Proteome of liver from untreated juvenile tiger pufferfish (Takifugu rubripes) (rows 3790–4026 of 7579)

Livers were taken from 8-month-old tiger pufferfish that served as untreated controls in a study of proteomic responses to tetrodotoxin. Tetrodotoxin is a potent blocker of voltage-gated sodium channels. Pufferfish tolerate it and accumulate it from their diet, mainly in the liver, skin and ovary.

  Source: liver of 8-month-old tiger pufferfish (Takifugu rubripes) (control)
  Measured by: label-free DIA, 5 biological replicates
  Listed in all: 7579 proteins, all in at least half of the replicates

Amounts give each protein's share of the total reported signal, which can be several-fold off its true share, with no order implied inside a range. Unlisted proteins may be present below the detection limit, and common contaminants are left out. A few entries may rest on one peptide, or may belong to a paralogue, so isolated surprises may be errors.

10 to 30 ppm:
  Immunoglobulin V-set domain-containing protein (A0A0A8JCK6)
  Vesicle transport protein USE1 (A0A3B5JXH5)
  Golgin subfamily A member 5 (A0A3B5JYT6)
  Neuroguidin, EIF4E binding protein (A0A3B5JZ93)
  non-specific serine/threonine protein kinase (A0A3B5K225)
  Nuclear protein 1a (A0A3B5K2Q7)
  Ig-like domain-containing protein (A0A3B5K529)
  SH3 domain-binding glutamic acid-rich-like protein 1 (A0A3B5K5Q9)
  Debranching RNA lariats 1 (A0A3B5K840)
  DCN1-like protein (A0A3B5KAK9)
  COP9 signalosome complex subunit 8 (A0A3B5KNF8)
  threonine--tRNA ligase (A0A674MB34)
  Sodium/hydrogen exchanger (A0A674MER4)
  NACHT domain-containing protein (A0A674MGJ3)
  Carnitine O-palmitoyltransferase 1, muscle isoform (A0A674MM69)
  EARP complex and GARP complex interacting protein 1 (A0A674MMM6)
  NACHT domain-containing protein (A0A674MNL2)
  NACHT domain-containing protein (A0A674MQ44)
  C3H1-type domain-containing protein (A0A674MSK0)
  m7GpppX diphosphatase (A0A674MVH5)
  Cystatin C (amyloid angiopathy and cerebral hemorrhage) (A0A674MWV1)
  WD and tetratricopeptide repeats 1 (A0A674MYR6)
  Ig-like domain-containing protein (A0A674N0B4)
  V-type proton ATPase subunit a (A0A674N185)
  Ig-like domain-containing protein (A0A674N340)
  Peptidase M60 domain-containing protein (A0A674N8Z2)
  LIM domain 7a (A0A674NDA3)
  PATJ crumbs cell polarity complex component (A0A674NGT1)
  Uncharacterized protein (A0A674NNV0)
  Dystrobrevin (A0A674NS75)
  Striatin interacting protein 1 (A0A674NW42)
  Choline transporter-like protein (A0A674P160)
  Cell cycle associated protein 1a (A0A674PG05)
  Phytanoyl-CoA dioxygenase domain-containing protein 1 (A0A674PQP9)
  ER membrane protein complex subunit 10 (A0A6D2XG64)
  palmitoyl-CoA hydrolase (acot8)
  adenosine deaminase (ada2)
  Adenylosuccinate synthetase isozyme 1 (ADSSL1)
  Alpha-galactosidase (agal)
  Allograft inflammatory factor 1 (aif1)
  UDP-N-acetylglucosamine transferase subunit ALG14 (alg14)
  Alsin Rho guanine nucleotide exchange factor ALS2 (ALS2)
  Aquaporin-3 (AQP3)
  Arylsulfatase H (ARSD)
  Activating signal cointegrator 1 complex subunit 2 (ascc2)
  ATP synthase mitochondrial F1 complex assembly factor 1 (atpaf1)
  Bet1 golgi vesicular membrane trafficking protein (bet1)
  Calcium/calmodulin-dependent protein kinase type 1-like (CAMK1)
  Calcium/calmodulin dependent serine protein kinase (cask)
  Superoxide dismutase copper chaperone (ccs)
  Cell division cycle 73 (cdc73)
  Cell division protein kinase 5 (cdk5)
  Cyclin dependent kinase 9 (cdk9)
  Conserved oligomeric Golgi complex subunit 1 (COG1)
  CWF19 like cell cycle control factor 2 (cwf19l2)
  non-specific serine/threonine protein kinase (dapk1)
  Death associated protein like 1 (dapl1)
  RNA helicase (ddx54)
  RNA helicase (dhx16)
  RNA helicase (dhx38)
  Diaphanous related formin 2 (DIAPH2)
  TFIIS central domain-containing protein (dido1)
  Dystrophin (DMD)
  DnaJ heat shock protein family (Hsp40) member B1 (dnajb1)
  Deoxynucleotidyltransferase terminal-interacting protein 1 (DNTTIP1)
  Protein DPCD (dpcd)
  diphthine methyl ester synthase (dph5)
  Dymeclin (DYM)
  alpha-1,2-Mannosidase (EDEM3)
  Elongation factor-like GTPase 1 (EFL1)
  EI24 autophagy associated transmembrane protein (ei24)
  Exoribonuclease 1 (eri1)
  ETS variant transcription factor 6 (etv6)
  Fascin (fscn1)
  FYVE and coiled-coil domain-containing protein 1-like (FYCO1)
  Protein GOLM2 (GOLM2)
  Golgi transport 1B (golt1b)
  Golgi associated PDZ and coiled-coil motif containing (gopc)
  UDP-glucuronosyltransferase (H2RYY6)
  HESX homeobox 1 (H2S0I3)
  Eukaryotic translation initiation factor 2-alpha kinase 2 (H2S265)
  C1GALT1-specific chaperone 1 (H2THW9)
  Large ribosomal subunit protein eL39 (H2TRP9)
  K Homology domain-containing protein (H2U9X1)
  E3 ubiquitin-protein ligase (hectd1)
  HscB mitochondrial iron-sulfur cluster cochaperone (hscb)
  Interferon-induced protein 35 (ifi35)
  Interferon related developmental regulator 1 (ifrd1)
  Insulin like growth factor 2 mRNA binding protein 2 (igf2bp2)
  Fibronectin type-III domain-containing protein (il6st)
  Integrator complex subunit 1 (INTS1)
  Importin 9 (ipo9)
  Integral membrane protein 2 (itm2b)
  KN motif and ankyrin repeat domains 4 (kank4)
  Kinesin-like protein KIF13B (KIF13B)
  Delta(14)-sterol reductase LBR (lbr)
  Neurolin-b (LOC100049638)
  Transforming growth factor beta receptor associated protein 1 (LOC101061279)
  Leukemia inhibitory factor receptor-like (LOC101061818)
  Holocytochrome c-type synthase (LOC101061825)
  Phosphatidylinositol 3-kinase regulatory subunit alpha (LOC101062512)
  Tetraspanin (LOC101062786)
  1-alkyl-2-acetylglycerophosphocholine esterase (LOC101063150)
  ethanolamine kinase (LOC101064635)
  Rab-like protein 3 (LOC101064897)
  Beta-2-glycoprotein 1 (LOC101065030)
  Signal transducer and activator of transcription (LOC101065277)
  DNA repair protein XRCC1 (LOC101066034)
  cAMP-dependent protein kinase catalytic subunit alpha (LOC101066292)
  Chromosome 15 C17orf49 homolog (LOC101066794)
  Pyroglutamyl-peptidase 1-like (LOC101066836)
  TBC1 domain family member 17 (LOC101067098)
  Trypsin-3-like (LOC101067258)
  Antimicrobial peptide NK-lysin-like (LOC101067309)
  Cyclin-dependent kinase 11B-like (LOC101067604)
  Flavin-containing monooxygenase (LOC101067736)
  Tumor protein p63-regulated gene 1-like protein (LOC101068036)
  Tetraspanin (LOC101068531)
  Glycerophosphodiester phosphodiesterase 1-like (LOC101068713)
  Acetyl-coenzyme A synthetase (LOC101068854)
  small monomeric GTPase (LOC101068869)
  1-phosphatidylinositol 4-kinase (LOC101069738)
  Dipeptidyl peptidase 4-like (LOC101070513)
  52 kDa repressor of the inhibitor of the protein kinase (LOC101070752)
  Mothers against decapentaplegic homolog (LOC101072871)
  Tetratricopeptide repeat protein 31-like (LOC101073322)
  Vacuole membrane protein 1 (LOC101074125)
  Uncharacterized LOC101074900 (LOC101074900)
  Testis-specific Y-encoded-like protein 1 (LOC101075139)
  Mitochondrial nucleoid factor 1 (LOC101075404)
  Integrin beta (LOC101075584)
  Pyrroline-5-carboxylate reductase (LOC101075735)
  Cytochrome c oxidase assembly factor 7 (LOC101076602)
  Coronin (LOC101078242)
  protein-serine/threonine phosphatase (LOC101078351)
  Sodium/potassium-transporting ATPase subunit alpha (LOC101078763)
  Sulfotransferase (LOC101078959)
  long-chain-fatty-acid--CoA ligase (LOC101079021)
  Ceramide synthase 2-like (LOC101079149)
  FinTRIM family, member 56 (LOC101079386)
  PDZ domain-containing protein (LOC101079455)
  Multidrug and toxin extrusion protein (LOC105417499)
  Uncharacterized LOC115249093 (LOC115249093)
  LRAT domain containing 2 (LRATD2)
  Leucine-rich repeat flightless-interacting protein 2 (lrrfip2)
  Aldehyde oxidase beta (M1ZML4)
  Microtubule associated protein RP/EB family member 3 (mapre3)
  non-specific serine/threonine protein kinase (MARK3)
  Mesoderm specific transcript (MEST)
  tRNA (guanine-N(7)-)-methyltransferase (METTL1)
  Ubiquitin carboxyl-terminal hydrolase (mindy1)
  Centrosome-associated protein CEP250-like (MPRIP)
  Mitochondrial ribosomal protein L2 (mrpl2)
  Large ribosomal subunit protein uL3m (mrpl3)
  Musashi RNA binding protein 2 (msi2)
  Myotubularin (mtm1)
  N-alpha-acetyltransferase 35, NatC auxiliary subunit (naa35)
  Histone-binding protein N1/N2 (NASP)
  Nuclear receptor coactivator 5 (ncoa5)
  Nuclear transcription factor Y subunit gamma (nfyc)
  NOP14 nucleolar protein homolog (yeast) (nop14)
  NXF1
  Nucleoredoxin (nxn)
  Major histocompatibility complex class I protein (O46705)
  Oxysterol-binding protein (OSBPL5)
  ubiquitinyl hydrolase 1 (otud4)
  Protocadherin-1-like (PCDH1)
  PCI domain-containing protein 2 (pcid2)
  Peflin (pef1)
  14 kDa phosphohistidine phosphatase (phpt1)
  Phosphatidylinositol 3-kinase catalytic subunit type 3 (pik3c3)
  Phosphatidylserine decarboxylase proenzyme, mitochondrial (pisd)
  protein kinase C (PKN2)
  Plakophilin 3 (pkp3a)
  Plakophilin 4 (PKP4)
  Purine nucleoside phosphorylase (PNP)
  RNA polymerase I subunit E (polr1e)
  Protein phosphatase methylesterase 1 (ppme1)
  Protein phosphatase 1 regulatory inhibitor subunit 2 (ppp1r2)
  Serine/threonine protein phosphatase 2A regulatory subunit (ppp2r5c)
  Serine/threonine-protein phosphatase (ppp5c)
  Prospero homeobox 1 (prox1)
  Pre-mRNA-splicing factor 38A (prpf38a)
  Proteasome activator subunit 4 (psme4)
  Tyrosine-protein phosphatase non-receptor type (ptpn2)
  Prion protein (Q8AX89)
  RAB, member RAS oncogene family-like 6b (rabl6b)
  Regulator of chromosome condensation 2 (rcc2)
  RAB11 binding and LisH domain, coiled-coil and HEAT repeat containing (relch)
  Bifunctional lysine-specific demethylase and histidyl-hydroxylase (riox1)
  Protein XRP2 (rp2)
  Active regulator of SIRT1 (rps19bp1)
  RAS related 2 (rras2)
  Ribosomal RNA processing 1B (rrp1b)
  Replication termination factor 2 (rtf2)
  Retinoid X receptor beta (rxrbeta)
  Sterol-C5-desaturase (sc5d)
  Secretory carrier-associated membrane protein (scamp3)
  N-terminal kinase-like protein (SCYL1)
  Serpin family C member 1 (serpinc1)
  Si:ch73-233m11.2 (si:ch73-233m11.2)
  Single immunoglobulin and toll-interleukin 1 receptor (TIR) domain (sigirr)
  Ski2 like RNA helicase (skiv2l)
  Solute carrier family 2 member 8 (slc2a8)
  Solute carrier family 33 member 1 (slc33a1)
  Adenosine 3'-phospho 5'-phosphosulfate transporter 1 (slc35b2)
  non-specific serine/threonine protein kinase (slk)
  Sphingomyelin phosphodiesterase (smpd1)
  Sperm associated antigen 9 (SPAG9)
  Serine peptidase inhibitor, Kunitz type 1 a (spint1a)
  SLIT-ROBO Rho GTPase activating protein 1 (SRGAP1)
  EF-hand domain-containing protein (sri)
  RNA polymerase II subunit A C-terminal domain phosphatase SSU72 (ssu72)
  Cohesin subunit SA (STAG1)
  Signal transducing adaptor molecule (stam)
  Synaptojanin 2 binding protein (synj2bp)
  TBC1 domain family member 8B (tbc1d8b)
  Transcription elongation factor (tcea3)
  TLC domain containing 2 (tlcd2)
  Talin 2b (TLN2)
  Transmembrane protein 201 (tmem201)
  Transmembrane protein 209 (tmem209)
  Trafficking protein particle complex subunit (trappc4)
  Tetraspanin 14 (tspan14)
  Tetraspanin (tspan9)
  DNA-directed RNA polymerase subunit (Twistnb)
  U2 snRNP associated SURP domain containing (u2surp)
  Ubiquitin associated and SH3 domain containing Ba (UBASH3B)
  Vasodilator stimulated phosphoprotein (vasp)
  Vacuolar protein-sorting-associated protein 25 (vps25)
  Vacuolar protein sorting-associated protein 52 homolog (VPS52)
  Vacuolar protein sorting-associated protein 53 homolog (vps53)
  Vesicle transport through interaction with t-SNAREs 1A (vti1a)
  WD repeat-containing protein 91 (wdr91)
  YTH domain-containing family protein (ythdc1)
  Zinc finger CCHC-type containing 17 (zcchc17)
  Zinc finger RNA-binding protein (zfr)